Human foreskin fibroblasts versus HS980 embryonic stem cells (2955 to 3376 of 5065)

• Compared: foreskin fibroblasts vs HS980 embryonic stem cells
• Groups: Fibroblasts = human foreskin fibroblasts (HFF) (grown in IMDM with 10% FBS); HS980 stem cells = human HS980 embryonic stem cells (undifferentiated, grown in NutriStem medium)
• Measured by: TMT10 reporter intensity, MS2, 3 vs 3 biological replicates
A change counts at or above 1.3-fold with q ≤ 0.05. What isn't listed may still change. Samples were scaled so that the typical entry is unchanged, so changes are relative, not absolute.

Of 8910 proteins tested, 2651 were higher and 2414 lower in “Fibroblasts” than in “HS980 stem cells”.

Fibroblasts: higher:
• UGGT1 (UDP-glucose:glycoprotein glucosyltransferase 1) — 1.7x
• COMMD6 (COMM domain-containing protein 6) — 1.7x
• TANK (TRAF family member-associated NF-kappa-B activator) — 1.7x
• DIRAS1 (GTP-binding protein Di-Ras1) — 1.7x
• HERPUD1 (Homocysteine-responsive endoplasmic reticulum-resident ubiquitin-like domain member 1 protein) — 1.7x
• LAMA2 (Laminin subunit alpha-2) — 1.7x
• IQGAP3 (Ras GTPase-activating-like protein IQGAP3) — 1.7x
• EPHB2 (Ephrin type-B receptor 2) — 1.7x
• NHLRC2 (NHL repeat-containing protein 2) — 1.7x
• TK2 (Thymidine kinase 2, mitochondrial) — 1.7x
• GPR180 (Integral membrane protein GPR180) — 1.7x
• GOLGA4 (Golgin subfamily A member 4) — 1.7x
• TMEM134 (Transmembrane protein 134) — 1.7x
• RIOK1 (Serine/threonine-protein kinase RIO1) — 1.7x
• DPP8 (Dipeptidyl peptidase 8) — 1.7x
• TUBGCP6 (Gamma-tubulin complex component 6) — 1.7x
• FST (Follistatin) — 1.7x
• ARLN (Sarcoplasmic/endoplasmic reticulum calcium ATPase regulator ARLN) — 1.7x
• SLC27A4 (Long-chain fatty acid transport protein 4) — 1.7x
• SEMA5A (Semaphorin-5A) — 1.7x
• SNX3 (Sorting nexin-3) — 1.7x
• CST3 (Cystatin-C) — 1.7x
• VPS26A (Vacuolar protein sorting-associated protein 26A) — 1.7x
• ARHGDIB (Rho GDP-dissociation inhibitor 2) — 1.7x
• ACAT1 (Acetyl-CoA acetyltransferase, mitochondrial) — 1.7x
• HIF1A (Hypoxia-inducible factor 1-alpha) — 1.7x
• RAB14 (Ras-related protein Rab-14) — 1.7x
• BLVRA (Biliverdin reductase A) — 1.7x
• ZNF185 (Zinc finger protein 185) — 1.7x
• VPS37A (Vacuolar protein sorting-associated protein 37A) — 1.7x
• LANCL1 (Glutathione S-transferase LANCL1) — 1.7x
• ANKRD16 (Ankyrin repeat domain-containing protein 16) — 1.7x
• ABRAXAS2 (BRISC complex subunit Abraxas 2) — 1.7x
• PI4KB (Phosphatidylinositol 4-kinase beta) — 1.7x
• PLIN2 (Perilipin-2) — 1.7x
• ERCC4 (DNA repair endonuclease XPF) — 1.7x
• MYO10 (Unconventional myosin-X) — 1.7x
• FHOD1 (FH1/FH2 domain-containing protein 1) — 1.7x
• MEGF8 (Multiple epidermal growth factor-like domains protein 8) — 1.7x
• TGIF2 (Homeobox protein TGIF2) — 1.7x
• SNX21 (Sorting nexin-21) — 1.7x
• MAN1A2 (Mannosyl-oligosaccharide 1,2-alpha-mannosidase IB) — 1.7x
• FEZ2 (Fasciculation and elongation protein zeta-2) — 1.7x
• DYNC1I2 (Cytoplasmic dynein 1 intermediate chain 2) — 1.7x
• PPP1R12A (Protein phosphatase 1 regulatory subunit 12A) — 1.7x
• ADI1 (Acireductone dioxygenase) — 1.7x
• EPM2AIP1 (EPM2A-interacting protein 1) — 1.7x
• CDK18 (Cyclin-dependent kinase 18) — 1.7x
• SLC38A10 (Solute carrier family 38 member 10) — 1.7x
• GBF1 (Golgi-specific brefeldin A-resistance guanine nucleotide exchange factor 1) — 1.7x
• MAN2B2 (Epididymis-specific alpha-mannosidase) — 1.7x
• PHACTR2 (Phosphatase and actin regulator 2) — 1.7x
• DCTN2 (Dynactin subunit 2) — 1.7x
• MAPT (Microtubule-associated protein tau) — 1.7x
• PTS (6-pyruvoyl tetrahydrobiopterin synthase) — 1.7x
• CCPG1 (Cell cycle progression protein 1) — 1.7x
• GNAS (Guanine nucleotide-binding protein G(s) subunit alpha isoforms short) — 1.7x
• OXCT1 (Succinyl-CoA:3-ketoacid coenzyme A transferase 1, mitochondrial) — 1.7x
• AP1M1 (AP-1 complex subunit mu-1) — 1.7x
• HSDL2 (Hydroxysteroid dehydrogenase-like protein 2) — 1.7x
• GAS2L1 (GAS2-like protein 1) — 1.7x
• KIF7 (Kinesin-like protein KIF7) — 1.7x
• CRISPLD2 (Cysteine-rich secretory protein LCCL domain-containing 2) — 1.7x
• GRHPR (Glyoxylate reductase/hydroxypyruvate reductase) — 1.7x
• PMM1 (Phosphomannomutase 1) — 1.7x
• RUFY3 (Protein RUFY3) — 1.7x
• DDX60 (Probable ATP-dependent RNA helicase DDX60) — 1.7x
• GNB4 (Guanine nucleotide-binding protein subunit beta-4) — 1.7x
• SEMA3A (Semaphorin-3A) — 1.7x
• CNPY4 (Protein canopy homolog 4) — 1.7x
• ANKMY2 (Ankyrin repeat and MYND domain-containing protein 2) — 1.7x
• WASHC5 (WASH complex subunit 5) — 1.7x
• APOOL (MICOS complex subunit MIC27) — 1.7x
• RALGPS2 (Ras-specific guanine nucleotide-releasing factor RalGPS2) — 1.7x
• NUDT19 (Acyl-coenzyme A diphosphatase NUDT19) — 1.7x
• BCS1L (Mitochondrial chaperone BCS1) — 1.7x
• ODF2 (Outer dense fiber protein 2) — 1.7x
• ERGIC2 (Endoplasmic reticulum-Golgi intermediate compartment protein 2) — 1.7x
• TMED7 (Transmembrane emp24 domain-containing protein 7) — 1.7x
• CRYZL1 (Quinone oxidoreductase-like protein 1) — 1.7x
• TULP3 (Tubby-related protein 3) — 1.7x
• FUT8 (Alpha-(1,6)-fucosyltransferase) — 1.7x
• GPRC5A (Retinoic acid-induced protein 3) — 1.7x
• KIRREL1 (Kin of IRRE-like protein 1) — 1.7x
• P4HTM (Transmembrane prolyl 4-hydroxylase) — 1.7x
• HS1BP3 (HCLS1-binding protein 3) — 1.7x
• INPPL1 (Phosphatidylinositol 3,4,5-trisphosphate 5-phosphatase 2) — 1.7x
• SNX8 (Sorting nexin-8) — 1.7x
• RIPK2 (Receptor-interacting serine/threonine-protein kinase 2) — 1.7x
• CUTA (Protein CutA) — 1.7x
• IGFBP6 (Insulin-like growth factor-binding protein 6) — 1.7x
• PCYOX1 (Prenylcysteine oxidase 1) — 1.7x
• DES (Desmin) — 1.7x
• MICAL3 ([F-actin]-monooxygenase MICAL3) — 1.7x
• ALDH1A3 (Retinaldehyde dehydrogenase 3) — 1.7x
• TSC22D3 (TSC22 domain family protein 3) — 1.7x
• YIPF3 (Protein YIPF3) — 1.7x
• FN3KRP (Ketosamine-3-kinase) — 1.7x
• ECE1 (Endothelin-converting enzyme 1) — 1.7x
• RAPH1 (Ras-associated and pleckstrin homology domains-containing protein 1) — 1.7x
• DVL1/DVL1P1 (Segment polarity protein dishevelled homolog DVL-1) — 1.7x
• VPS13C (Intermembrane lipid transfer protein VPS13C) — 1.7x
• TRIM14 (Tripartite motif-containing protein 14) — 1.7x
• KRIT1 (Krev interaction trapped protein 1) — 1.7x
• PRKAG1 (5'-AMP-activated protein kinase subunit gamma-1) — 1.7x
• SMARCA2 (SWI/SNF-related matrix-associated actin-dependent regulator of chromatin subfamily A member 2) — 1.7x
• GNPTG (N-acetylglucosamine-1-phosphotransferase subunit gamma) — 1.7x
• HIVEP1 (Zinc finger protein 40) — 1.7x
• LAMTOR3 (Ragulator complex protein LAMTOR3) — 1.7x
• ME1 (NADP-dependent malic enzyme) — 1.7x
• ARPIN (Arpin) — 1.7x
• SVEP1 (Sushi, von Willebrand factor type A, EGF and pentraxin domain-containing protein 1) — 1.7x
• BIN1 (Myc box-dependent-interacting protein 1) — 1.7x
• AEBP1 (Adipocyte enhancer-binding protein 1) — 1.7x
• TFG (Protein TFG) — 1.7x
• MBOAT7 (Membrane-bound acylglycerophosphatidylinositol O-acyltransferase MBOAT7) — 1.7x
• DNAJC5 (DnaJ homolog subfamily C member 5) — 1.7x
• FHOD3 (FH1/FH2 domain-containing protein 3) — 1.7x
• DAPK2 (Death-associated protein kinase 2) — 1.7x
• GGCX (Vitamin K-dependent gamma-carboxylase) — 1.7x
• EPB41L3 (Erythrocyte membrane protein band 4.1 like 3) — 1.7x
• SLC49A4 (Solute carrier family 49 member 4) — 1.7x
• TMEM106B (Transmembrane protein 106B) — 1.7x
• LRCH3 (DISP complex protein LRCH3) — 1.7x
• CIC (Protein capicua homolog) — 1.7x
• VPS8 (Vacuolar protein sorting-associated protein 8 homolog) — 1.7x
• SYNM (Synemin) — 1.7x
• PCDHGB6/PCDHGB3 (Protocadherin gamma-B6) — 1.7x
• PPP1R12C (Protein phosphatase 1 regulatory subunit 12C) — 1.7x
• UBE2G2 (Ubiquitin-conjugating enzyme E2 G2) — 1.7x
• L1CAM (Neural cell adhesion molecule L1) — 1.7x
• LIN54 (Protein lin-54 homolog) — 1.7x
• ACTR2 (Actin-related protein 2) — 1.7x
• FLOT1 (Flotillin-1) — 1.7x
• MTMR6 (Phosphatidylinositol-3,5-bisphosphate 3-phosphatase MTMR6) — 1.7x
• FAM91A1 (Protein FAM91A1) — 1.7x
• FAH (Fumarylacetoacetase) — 1.7x
• INPP4B (Inositol polyphosphate 4-phosphatase type II) — 1.6x
• ATP2B1 (Plasma membrane calcium-transporting ATPase 1) — 1.6x
• GPCPD1 (Glycerophosphocholine phosphodiesterase GPCPD1) — 1.6x
• ATP6V1H (V-type proton ATPase subunit H) — 1.6x
• HARS1 (Histidine--tRNA ligase, cytoplasmic) — 1.6x
• PLEKHA8 (Pleckstrin homology domain-containing family A member 8) — 1.6x
• PSMB8 (Proteasome subunit beta type-8) — 1.6x
• SLK (STE20-like serine/threonine-protein kinase) — 1.6x
• ITSN2 (Intersectin-2) — 1.6x
• RAC1 (Ras-related C3 botulinum toxin substrate 1) — 1.6x
• TGFBRAP1 (Transforming growth factor-beta receptor-associated protein 1) — 1.6x
• MON2 (Protein MON2 homolog) — 1.6x
• PGM2 (Phosphopentomutase) — 1.6x
• SMYD2 (N-lysine methyltransferase SMYD2) — 1.6x
• CRELD1 (Protein disulfide isomerase CRELD1) — 1.6x
• ATP6V0D1 (V-type proton ATPase subunit d 1) — 1.6x
• PARP9 (Protein mono-ADP-ribosyltransferase PARP9) — 1.6x
• TATDN3 (Deoxyribonuclease TATDN3) — 1.6x
• VPS35 (Vacuolar protein sorting-associated protein 35) — 1.6x
• PLSCR3 (Phospholipid scramblase 3) — 1.6x
• AVEN (Cell death regulator Aven) — 1.6x
• PPP2R3A (Serine/threonine-protein phosphatase 2A regulatory subunit B'' subunit alpha) — 1.6x
• SNX1 (Sorting nexin-1) — 1.6x
• TWSG1 (Twisted gastrulation protein homolog 1) — 1.6x
• ACTR1A (Alpha-centractin) — 1.6x
• DTX3L (E3 ubiquitin-protein ligase DTX3L) — 1.6x
• PPP1R14B (Protein phosphatase 1 regulatory subunit 14B) — 1.6x
• VEPH1 (Ventricular zone-expressed PH domain-containing protein homolog 1) — 1.6x
• NXPE3 (NXPE family member 3) — 1.6x
• ACO1 (Cytoplasmic aconitate hydratase) — 1.6x
• HPD (4-hydroxyphenylpyruvate dioxygenase) — 1.6x
• PEX12 (Peroxisome assembly protein 12) — 1.6x
• ERP44 (Endoplasmic reticulum resident protein 44) — 1.6x
• CRYBG3 (Very large A-kinase anchor protein) — 1.6x
• TXN2 (Thioredoxin, mitochondrial) — 1.6x
• SEC13 (Protein SEC13 homolog) — 1.6x
• KDELR1/KDELR2 (ER lumen protein-retaining receptor 1) — 1.6x
• ETFB (Electron transfer flavoprotein subunit beta) — 1.6x
• UFM1 (Ubiquitin-fold modifier 1) — 1.6x
• CCNDBP1 (Cyclin-D1-binding protein 1) — 1.6x
• MAP4 (Microtubule-associated protein) — 1.6x
• RMDN2 (Regulator of microtubule dynamics protein 2) — 1.6x
• RIC8A (Chaperone Ric-8A) — 1.6x
• PTPRM (Receptor-type tyrosine-protein phosphatase mu) — 1.6x
• ACBD3 (Golgi resident protein GCP60) — 1.6x
• TCTN2 (Tectonic-2) — 1.6x
• GPX1 (Glutathione peroxidase 1) — 1.6x
• IFT20 (Intraflagellar transport protein 20 homolog) — 1.6x
• GALK2 (N-acetylgalactosamine kinase) — 1.6x
• CNEP1R1 (Nuclear envelope phosphatase-regulatory subunit 1) — 1.6x
• RUSF1 (RUS family member 1) — 1.6x
• JAGN1 (Protein jagunal homolog 1) — 1.6x
• NEK9 (Serine/threonine-protein kinase Nek9) — 1.6x
• DHRS4 (Dehydrogenase/reductase SDR family member 4) — 1.6x
• ABCD3 (ATP-binding cassette sub-family D member 3) — 1.6x
• MYL3 (Myosin light chain 3) — 1.6x
• RBCK1 (RanBP-type and C3HC4-type zinc finger-containing protein 1) — 1.6x
• CCDC90B (Coiled-coil domain-containing protein 90B, mitochondrial) — 1.6x
• SIDT2 (SID1 transmembrane family member 2) — 1.6x
• CHIC2 (Cysteine-rich hydrophobic domain-containing protein 2) — 1.6x
• DNAJC6 (Auxilin) — 1.6x
• MIGA1 (Mitoguardin 1) — 1.6x
• WDR24 (GATOR2 complex protein WDR24) — 1.6x
• HIP1 (Huntingtin-interacting protein 1) — 1.6x
• NUDT2 (Bis(5'-nucleosyl)-tetraphosphatase [asymmetrical]) — 1.6x
• RAB1B (Ras-related protein Rab-1B) — 1.6x
• RAB1A (Ras-related protein Rab-1A) — 1.6x
• CAPZB (F-actin-capping protein subunit beta) — 1.6x
• TMEM70 (Transmembrane protein 70, mitochondrial) — 1.6x
• TGOLN2 (Trans-Golgi network integral membrane protein 2) — 1.6x
• VTI1A (Vesicle transport through interaction with t-SNAREs homolog 1A) — 1.6x
• ACP2 (Lysosomal acid phosphatase) — 1.6x
• SCAPER (S phase cyclin A-associated protein in the endoplasmic reticulum) — 1.6x
• INS/INS-IGF2 (Insulin) — 1.6x

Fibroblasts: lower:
• CHD8 (Chromodomain-helicase-DNA-binding protein 8) — 1.5x
• PHF3 (PHD finger protein 3) — 1.5x
• ARID1A (AT-rich interactive domain-containing protein 1A) — 1.5x
• NINL (Ninein-like protein) — 1.5x
• ZNF384 (Zinc finger protein 384) — 1.5x
• DAXX (Death domain-associated protein 6) — 1.5x
• NAP1L1 (Nucleosome assembly protein 1-like 1) — 1.5x
• SLCO4C1 (Solute carrier organic anion transporter family member 4C1) — 1.5x
• PRPF40A (Pre-mRNA-processing factor 40 homolog A) — 1.5x
• ST13/ST13P4/ST13P5 (Hsc70-interacting protein) — 1.5x
• POLR2C (DNA-directed RNA polymerase II subunit RPB3) — 1.5x
• FAM76A (Protein FAM76A) — 1.5x
• ALMS1 (Centrosome-associated protein ALMS1) — 1.5x
• NR2C1 (Nuclear receptor subfamily 2 group C member 1) — 1.5x
• POLR1A (DNA-directed RNA polymerase I subunit RPA1) — 1.5x
• HACD3 (Very-long-chain (3R)-3-hydroxyacyl-CoA dehydratase 3) — 1.5x
• SNRPB (Small nuclear ribonucleoprotein-associated proteins B and B') — 1.5x
• EPB41L2 (Erythrocyte membrane protein band 4.1 like 2) — 1.5x
• YES1 (Tyrosine-protein kinase Yes) — 1.5x
• PDF (Peptide deformylase, mitochondrial) — 1.5x
• MRPL54 (Large ribosomal subunit protein mL54) — 1.5x
• NT5C3B (7-methylguanosine phosphate-specific 5'-nucleotidase) — 1.5x
• BSCL2 (Seipin) — 1.5x
• SMARCB1 (SWI/SNF-related matrix-associated actin-dependent regulator of chromatin subfamily B member 1) — 1.5x
• PHLPP1 (PH domain leucine-rich repeat-containing protein phosphatase 1) — 1.5x
• KEAP1 (Kelch-like ECH-associated protein 1) — 1.5x
• ZNF600 (Zinc finger protein 600) — 1.5x
• UXS1 (UDP-glucuronic acid decarboxylase 1) — 1.5x
• RBM8A (RNA-binding protein 8A) — 1.5x
• MAPK6 (Mitogen-activated protein kinase 6) — 1.5x
• NR6A1 (Nuclear receptor subfamily 6 group A member 1) — 1.5x
• RTF1 (RNA polymerase-associated protein RTF1 homolog) — 1.5x
• CCNK (Cyclin-K) — 1.5x
• PHB1 (Prohibitin 1) — 1.5x
• TLE1 (Transducin-like enhancer protein 1) — 1.5x
• TAF12 (Transcription initiation factor TFIID subunit 12) — 1.5x
• BRCA2 (Breast cancer type 2 susceptibility protein) — 1.5x
• PNO1 (RNA-binding protein PNO1) — 1.5x
• DDI2 (Protein DDI1 homolog 2) — 1.5x
• DMAP1 (DNA methyltransferase 1-associated protein 1) — 1.5x
• JPH1 (Junctophilin-1) — 1.5x
• ZNF687 (Zinc finger protein 687) — 1.5x
• ISOC1 (Isochorismatase domain-containing protein 1) — 1.5x
• SUPT3H (Transcription initiation protein SPT3 homolog) — 1.5x
• RCE1 (CAAX prenyl protease 2) — 1.5x
• TIMM23/TIMM23B (Mitochondrial import inner membrane translocase subunit Tim23) — 1.5x
• GAN (Gigaxonin) — 1.5x
• ZNF3 (Zinc finger protein 3) — 1.5x
• TBL3 (Transducin beta-like protein 3) — 1.5x
• CPSF6 (Cleavage and polyadenylation specificity factor subunit 6) — 1.5x
• MEST (Mesoderm-specific transcript homolog protein) — 1.5x
• FAR2 (Fatty acyl-CoA reductase 2) — 1.5x
• PEX1 (Peroxisomal ATPase PEX1) — 1.5x
• THUMPD2 (U6 snRNA (guanine-N(2))-methyltransferase THUMPD2) — 1.5x
• KDM3B (Lysine-specific demethylase 3B) — 1.5x
• TRPT1 (tRNA 2'-phosphotransferase 1) — 1.5x
• KIFC3 (Kinesin-like protein KIFC3) — 1.5x
• BCCIP (BRCA2 and CDKN1A-interacting protein) — 1.5x
• TAF1/TAF1L (Transcription initiation factor TFIID subunit 1) — 1.5x
• ACTR3B (Actin-related protein 3B) — 1.5x
• TRIM37 (E3 ubiquitin-protein ligase TRIM37) — 1.5x
• ICA1L (Islet cell autoantigen 1-like protein) — 1.5x
• FDPS (Farnesyl pyrophosphate synthase) — 1.5x
• NPTX2 (Neuronal pentraxin-2) — 1.5x
• NKRF (NF-kappa-B-repressing factor) — 1.5x
• RNF114 (E3 ubiquitin-protein ligase RNF114) — 1.5x
• ECHS1 (Enoyl-CoA hydratase, mitochondrial) — 1.5x
• LGALSL (Galectin-related protein) — 1.5x
• TEAD2 (Transcriptional enhancer factor TEF-4) — 1.5x
• PKP3 (Plakophilin-3) — 1.5x
• PDPR (Pyruvate dehydrogenase phosphatase regulatory subunit, mitochondrial) — 1.5x
• DSN1 (Kinetochore-associated protein DSN1 homolog) — 1.5x
• EBP (3-beta-hydroxysteroid-Delta(8),Delta(7)-isomerase) — 1.5x
• CD320 (CD320 antigen) — 1.5x
• ZNF670 (Zinc finger protein 670) — 1.5x
• EIF4EBP2 (Eukaryotic translation initiation factor 4E-binding protein 2) — 1.5x
• EXTL3 (Exostosin-like 3) — 1.5x
• ARL2 (ADP-ribosylation factor-like protein 2) — 1.5x
• CENPE (Centromere-associated protein E) — 1.5x
• DDX10 (Probable ATP-dependent RNA helicase DDX10) — 1.5x
• ECT2 (Protein ECT2) — 1.5x
• AURKB (Aurora kinase B) — 1.5x
• KAT14 (Cysteine-rich protein 2-binding protein) — 1.5x
• PFKFB2 (6-phosphofructo-2-kinase/fructose-2,6-bisphosphatase 2) — 1.5x
• AATF (Protein AATF) — 1.5x
• RESF1 (Retroelement silencing factor 1) — 1.5x
• FAM133B/FAM133A (Protein FAM133B) — 1.5x
• LARS1 (Leucine--tRNA ligase, cytoplasmic) — 1.5x
• NXT1 (NTF2-related export protein 1) — 1.5x
• PSRC1 (Proline/serine-rich coiled-coil protein 1) — 1.5x
• HPRT1 (Hypoxanthine-guanine phosphoribosyltransferase) — 1.5x
• HOMER2 (Homer protein homolog 2) — 1.5x
• GALNT16 (Polypeptide N-acetylgalactosaminyltransferase 16) — 1.5x
• UTP20 (Small subunit processome component 20 homolog) — 1.5x
• FASTKD1 (FAST kinase domain-containing protein 1, mitochondrial) — 1.5x
• RAMAC/RAMACL (RNA guanine-N7 methyltransferase activating subunit) — 1.5x
• CENPF (Centromere protein F) — 1.5x
• PPID (Peptidyl-prolyl cis-trans isomerase D) — 1.5x
• HDAC3 (Histone deacetylase 3) — 1.5x
• ZNF644 (Zinc finger protein 644) — 1.5x
• UTP4 (U3 small nucleolar RNA-associated protein 4 homolog) — 1.5x
• KNL1 (Outer kinetochore KNL1 complex subunit KNL1) — 1.5x
• ZC3H11A (Zinc finger CCCH domain-containing protein 11A) — 1.5x
• TEDC1 (Tubulin epsilon and delta complex protein 1) — 1.5x
• HSPA4 (Heat shock 70 kDa protein 4) — 1.5x
• LRIG2 (Leucine-rich repeats and immunoglobulin-like domains protein 2) — 1.5x
• YARS2 (Tyrosine--tRNA ligase, mitochondrial) — 1.5x
• DDX39A (ATP-dependent RNA helicase DDX39A) — 1.5x
• CHML (Rab proteins geranylgeranyltransferase component A 2) — 1.5x
• INO80 (Chromatin-remodeling ATPase INO80) — 1.5x
• MRPL14 (Large ribosomal subunit protein uL14m) — 1.5x
• HNRNPA2B1 (Heterogeneous nuclear ribonucleoproteins A2/B1) — 1.5x
• STK35 (Serine/threonine-protein kinase 35) — 1.5x
• ZNF609 (Zinc finger protein 609) — 1.5x
• RUNX1T1 (Protein CBFA2T1) — 1.5x
• STON2 (Stonin-2) — 1.5x
• DDX46 (Probable ATP-dependent RNA helicase DDX46) — 1.5x
• ZNF141 (Zinc finger protein 141) — 1.5x
• ZNF143 (Zinc finger protein 143) — 1.5x
• UBAP2 (Ubiquitin-associated protein 2) — 1.5x
• RPL7L1 (Ribosomal protein uL30-like) — 1.5x
• SLC4A2 (Anion exchange protein 2) — 1.5x
• MTF2 (Metal-response element-binding transcription factor 2) — 1.5x
• SHMT2 (Serine hydroxymethyltransferase, mitochondrial) — 1.5x
• PRPF6 (Pre-mRNA-processing factor 6) — 1.5x
• CCDC88C (Protein Daple) — 1.5x
• UHRF1 (E3 ubiquitin-protein ligase UHRF1) — 1.5x
• NXF1 (Nuclear RNA export factor 1) — 1.5x
• CACHD1 (VWFA and cache domain-containing protein 1) — 1.5x
• PPHLN1 (Periphilin 1) — 1.5x
• CCDC14 (Coiled-coil domain-containing protein 14) — 1.5x
• WDR75 (WD repeat-containing protein 75) — 1.5x
• NRK (Nik-related protein kinase) — 1.5x
• AARS1 (Alanine--tRNA ligase, cytoplasmic) — 1.5x
• PEBP1 (Phosphatidylethanolamine-binding protein 1) — 1.5x
• NCOA1 (Nuclear receptor coactivator 1) — 1.5x
• ARFGEF3 (Brefeldin A-inhibited guanine nucleotide-exchange protein 3) — 1.5x
• TMX1 (Thioredoxin-related transmembrane protein 1) — 1.5x
• FAU (Ubiquitin-like FUBI-ribosomal protein eS30 fusion protein) — 1.5x
• NCAPH (Condensin complex subunit 2) — 1.5x
• CNOT8 (CCR4-NOT transcription complex subunit 8) — 1.5x
• TM2D3 (TM2 domain-containing protein 3) — 1.5x
• C1RL (Complement C1r subcomponent-like protein) — 1.5x
• CFDP1 (Craniofacial development protein 1) — 1.5x
• EMG1 (Ribosomal RNA small subunit methyltransferase NEP1) — 1.5x
• SMPD4 — 1.5x
• PRR11 (Proline-rich protein 11) — 1.5x
• CIAPIN1 (Anamorsin) — 1.5x
• TRAP1 (Heat shock protein 75 kDa, mitochondrial) — 1.5x
• ZNHIT6 (Box C/D snoRNA protein 1) — 1.5x
• PTOV1 (Prostate tumor-overexpressed gene 1 protein) — 1.5x
• POLR3F (DNA-directed RNA polymerase III subunit RPC6) — 1.5x
• NFYC (Nuclear transcription factor Y subunit gamma) — 1.5x
• DHX30 (ATP-dependent RNA helicase DHX30) — 1.5x
• ADGRL2 (Adhesion G protein-coupled receptor L2) — 1.5x
• ZNF292 (Zinc finger protein 292) — 1.5x
• GPANK1 (G patch domain and ankyrin repeat-containing protein 1) — 1.5x
• MYBL2 (Myb-related protein B) — 1.5x
• ZNF131 (Zinc finger protein 131) — 1.5x
• FUBP1 (Far upstream element-binding protein 1) — 1.5x
• NSD1 (Histone-lysine N-methyltransferase, H3 lysine-36 specific) — 1.5x
• ETNK1 (Ethanolamine kinase 1) — 1.5x
• RBM15 (RNA-binding protein 15) — 1.5x
• NUP133 (Nuclear pore complex protein Nup133) — 1.5x
• SETD5 (Histone-lysine N-methyltransferase SETD5) — 1.5x
• DNAJC2 (DnaJ homolog subfamily C member 2) — 1.5x
• INAVA (Innate immunity activator protein) — 1.5x
• NQO2 (Ribosyldihydronicotinamide dehydrogenase [quinone]) — 1.5x
• DDX24 (ATP-dependent RNA helicase DDX24) — 1.5x
• RAP1GAP2 (Rap1 GTPase-activating protein 2) — 1.5x
• SGO2 (Shugoshin 2) — 1.5x
• SSNA1 (Microtubule nucleation factor SSNA1) — 1.5x
• SPART (Spartin) — 1.5x
• PAK1IP1 (p21-activated protein kinase-interacting protein 1) — 1.5x
• MAFG (Transcription factor MafG) — 1.5x
• PRDX2 (Peroxiredoxin-2) — 1.5x
• HMGN1 (Non-histone chromosomal protein HMG-14) — 1.5x
• RSRC1 (Serine/Arginine-related protein 53) — 1.5x
• CTDP1 (RNA polymerase II subunit A C-terminal domain phosphatase) — 1.5x
• ARID1B (AT-rich interactive domain-containing protein 1B) — 1.5x
• SP1 (Transcription factor Sp1) — 1.5x
• ACOT13 (Acyl-coenzyme A thioesterase 13) — 1.5x
• SMARCD2 (SWI/SNF-related matrix-associated actin-dependent regulator of chromatin subfamily D member 2) — 1.5x
• CCDC137 (Coiled-coil domain-containing protein 137) — 1.5x
• SMNDC1 (Survival of motor neuron-related-splicing factor 30) — 1.5x
• CNOT10 (CCR4-NOT transcription complex subunit 10) — 1.5x
• CHDH (Choline dehydrogenase, mitochondrial) — 1.5x
• RPS29 (Small ribosomal subunit protein uS14) — 1.5x
• LMO4 (LIM domain transcription factor LMO4) — 1.5x
• TARDBP (TAR DNA-binding protein 43) — 1.5x
• LRRC40 (Leucine-rich repeat-containing protein 40) — 1.5x
• SLC2A12 (Solute carrier family 2, facilitated glucose transporter member 12) — 1.5x
• CHTOP (Chromatin target of PRMT1 protein) — 1.5x
• ADAR (Double-stranded RNA-specific adenosine deaminase) — 1.5x
• CRIPT (Cysteine-rich PDZ-binding protein) — 1.5x
• DHRS3 (Short-chain dehydrogenase/reductase 3) — 1.5x
• WRAP53 (Telomerase Cajal body protein 1) — 1.5x
• PLEKHG4B (Pleckstrin homology domain-containing family G member 4B) — 1.5x
• NYNRIN (Protein NYNRIN) — 1.5x
• EXOSC7 (Exosome complex component RRP42) — 1.5x
• BRD4 (Bromodomain-containing protein 4) — 1.5x
• NUP107 (Nuclear pore complex protein Nup107) — 1.5x
• PTPN2 (Tyrosine-protein phosphatase non-receptor type 2) — 1.4x
• BOD1L1 (Biorientation of chromosomes in cell division protein 1-like 1) — 1.4x
• DHX37 (Probable ATP-dependent RNA helicase DHX37) — 1.4x
• CDC37L1 (Hsp90 co-chaperone Cdc37-like 1) — 1.4x
• MRGBP (MRG/MORF4L-binding protein) — 1.4x
• USP36 (Ubiquitin carboxyl-terminal hydrolase 36) — 1.4x
• HIBCH (3-hydroxyisobutyryl-CoA hydrolase, mitochondrial) — 1.4x
• EMB (Embigin) — 1.4x
• NUP205 (Nuclear pore complex protein Nup205) — 1.4x